**Pseudomonas putida PP_3546 histidine kinase**

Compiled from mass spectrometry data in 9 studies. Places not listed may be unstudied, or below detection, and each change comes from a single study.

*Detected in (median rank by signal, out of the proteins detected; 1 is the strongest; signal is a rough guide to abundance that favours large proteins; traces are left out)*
cultured cells; no. 1300 of 2100 (7 studies, 960 to 1800)

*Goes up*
gacA deletion vs parent strain — engineered Pseudomonas putida KT2440 strain 2162 cells — 1.5x (n=4)
24 h vs 8 h in deepwell plates — Pseudomonas putida KT2440 engineered strain 2595 — 1.7x (n=3)
48 h vs 8 h in deepwell plates — Pseudomonas putida KT2440 engineered strain 2595 — 2x (n=3)
CRISPRi PP_0814+PP_0815+PP_1506 vs control strain — Pseudomonas putida KT2440 CRISPRi strains engineered for isoprenol production — 2.8x (n=3)
0.2 mM NaF vs no NaF in crcB deletion — Pseudomonas putida KT2440 cells in early exponential growth — 2.6x (n=3)

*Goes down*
1 g/L isoprenol vs glucose — Pseudomonas putida KT2440 wild-type cells carrying plasmid pTE518 — 3.1x (n=2)